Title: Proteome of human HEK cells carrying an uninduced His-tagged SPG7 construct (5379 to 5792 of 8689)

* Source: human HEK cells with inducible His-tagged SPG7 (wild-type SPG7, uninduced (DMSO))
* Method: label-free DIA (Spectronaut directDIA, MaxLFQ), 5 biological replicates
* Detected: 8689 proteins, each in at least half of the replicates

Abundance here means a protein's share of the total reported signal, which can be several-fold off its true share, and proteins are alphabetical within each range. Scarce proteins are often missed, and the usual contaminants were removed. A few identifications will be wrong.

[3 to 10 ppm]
* ABHD17A
* ACAT2
* ACBD7
* ADA
* ADAM9
* ADGRE5
* ADIPOR1
* AKAP5
* ALKBH1
* ALMS1
* ALS2
* AMOTL1
* ANKRD11
* ANKRD50
* AP5B1
* APBA2
* ARHGAP19
* ARHGAP22
* ARHGAP29
* ARHGEF6
* ARID3A
* ARMC9
* AS3MT
* ASAP1
* ASMTL
* ASNSD1
* ATF7
* ATL1
* ATP11A
* ATP8A1
* ATXN1
* AURKAIP1
* AVL9
* BACC1
* BAG4
* BBS1
* BBS4
* BBS7
* BLOC1S4
* BLOC1S5
* BLTP2
* BLTP3B
* BLZF1
* BRAF
* BRWD1
* BSCL2
* BTG1
* BTN3A3
* C18orf32
* C1orf159
* C2orf69
* C5orf24
* CANT1
* CAPN15
* CASP7
* CASP9
* CCDC117
* CCDC12
* CCND2
* CCNE1
* CD109
* CDC7
* CDCA5
* CDK10
* CDK11A
* CDKN1B
* CEBPA
* CEBPB
* CENPI
* CEP83
* CHD9
* CIRBP
* CLN5
* CNBP
* CNOT6L
* COA7
* COMMD1
* COMMD2
* COMMD5
* COMMD8
* COMT
* COP1
* COPRS
* COPS6
* COQ10B
* CPEB2
* CRADD
* CTIF
* CYP2J2
* CYP2S1
* CYTH1
* DAB2
* DAXX
* DCLK2
* DCP2
* DCUN1D4
* DDAH2
* DENND1A
* DEPDC1B
* DHRS11
* DHX35
* DIS3L
* DLG5
* DMGDH
* DMWD
* DNAJB2
* DNM3
* DNTTIP1
* DOCK5
* DOCK6
* DOT1L
* DPH5
* DUSP19
* EFR3B
* ELK1
* ENTPD6
* EPHX4
* ERCC1
* ETAA1
* EVL
* EXT2
* F8A1
* FAAP100
* FADS2
* FAM193A
* FAM234A
* FAM53C
* FAM76B
* FAM8A1
* FARS2
* FASTKD1
* FBH1
* FBXL15
* FBXL3
* FBXL8
* FEM1A
* FHIP1A
* FOXM1
* FURIN
* FZD6
* GAS2L3
* GFER
* GHDC
* GLI3
* GPC3
* GTF2A1
* GTF2IRD1
* GUK1
* GXYLT1
* HAUS1
* HDAC3
* HDAC4
* HELZ2
* HGSNAT
* HOXD13
* HPS5
* ICOSLG
* IFI30
* IFRD1
* IFT140
* IFT22
* IFT74
* IL17RA
* INPP5K
* IP6K1
* IRAK4
* ITGA1
* ITGA3
* ITM2C
* ITPA
* ITPRIPL2
* KANSL1
* KANSL2
* KAT14
* KDM5B
* KIAA1143
* KIAA1217
* KIAA1549
* KPNA5
* LCOR
* LIMK2
* LIN7A
* LPIN1
* LPIN3
* LRCH4
* LRIG1
* LRRC4B
* LYRM2
* LYSMD1
* MAN1A2
* MAPKAPK2
* MED11
* MED13
* MED30
* MEIS2
* MESD
* METTL6
* MIDEAS
* MLST8
* MLYCD
* MMADHC
* MORC4
* MPHOSPH10
* MRPL40
* MRPS24
* MTFMT
* MTMR10
* MUTYH
* NADK
* NAPRT
* NAV1
* NBEA
* NBEAL2
* NCOA6
* NDOR1
* NDUFB11
* NDUFS6
* NECTIN2
* NEPRO
* NETO2
* NEURL4
* NKIRAS2
* NPAT
* NRP1
* NUDT14
* OTUD7B
* PABIR2
* PAG1
* PAN3
* PARK7
* PASK
* PATJ
* PATZ1
* PCMTD2
* PDE1B
* PELI1
* PFKFB4
* PGBD5
* PGS1
* PHLDB2
* PHPT1
* PIAS1
* PIP5K1A
* PLD1
* PLEKHA3
* PLEKHG4
* POC5
* POFUT2
* PPM1D
* PPOX
* PPP1R12B
* PRDM10
* PRKAG2
* PRKCA
* PRKCQ
* PRMT7
* PRMT9
* PRORP
* PROSER1
* PRRC1
* PSMA7
* PTDSS2
* PTPMT1
* PTPRA
* PTPRD
* QPRT
* RAB27A
* RAB3D
* RAPGEF1
* RAPGEF2
* RB1CC1
* RBM20
* RBM48
* REV3L
* RHOBTB3
* RIC8B
* RIMOC1
* RLF
* RNASEL
* RNF168
* RNF220
* RPP40
* RTTN
* RUNDC1
* RXRA
* S100A11
* SAAL1
* SASH1
* SCAI
* SCAPER
* SCLT1
* SDC4
* SEL1L
* SEMA6A
* SENP5
* SESN3
* SF3B4
* SFMBT2
* SGO1
* SH2B1
* SH3D19
* SH3RF1
* SHPRH
* SIPA1L1
* SIPA1L2
* SIRPA
* SIRT3
* SIRT6
* SLC12A7
* SLC49A4
* SLC4A7
* SMYD4
* SNAP47
* SNX8
* SOCS6
* SORD
* SP3
* SPINT2
* SRR
* SRXN1
* SSBP2
* STARD3
* STK33
* STRADA
* STXBP5
* SURF2
* TAMM41
* TAP1
* TBC1D10A
* TBX18
* TCP10L
* TCP11L2
* TEAD4
* TENT4A
* TERF1
* TEX2
* TGFBRAP1
* TIFA
* TIMM17B
* TIMM8A
* TK2
* TMCC3
* TMEM163
* TMEM164
* TOE1
* TOP3A
* TPRN
* TRAF6
* TRAPPC4
* TRIM13
* TRIM4
* TRIM45
* TRIT1
* TRUB2
* TUSC3
* TYK2
* TYW3
* UBE2G1
* UBE3D
* UBL3
* UBP1
* ULK1
* UNC13B
* UQCRC1
* USF2
* USP20
* USP42
* UVRAG
* VDR
* VPS13B
* VPS37B
* WASHC3
* WDR20
* WDR35
* WDR47
* WEE1
* WIPI2
* WNK3
* YJU2B
* ZBTB44
* ZBTB8OS
* ZC3H12C
* ZC3HC1
* ZDHHC5
* ZDHHC7
* ZEB2
* ZER1
* ZFHX2
* ZFHX4
* ZFP1
* ZMAT5
* ZMIZ2
* ZMYM1
* ZNF106
* ZNF148
* ZNF227
* ZNF234
* ZNF267
* ZNF292
* ZNF30
* ZNF316
* ZNF420
* ZNF462
* ZNF48
* ZNF511
* ZNF567
* ZNF618
* ZNF639
* ZNF667
* ZNF850
* ZNF888
* ZNFX1
* ZSCAN25
* ZWINT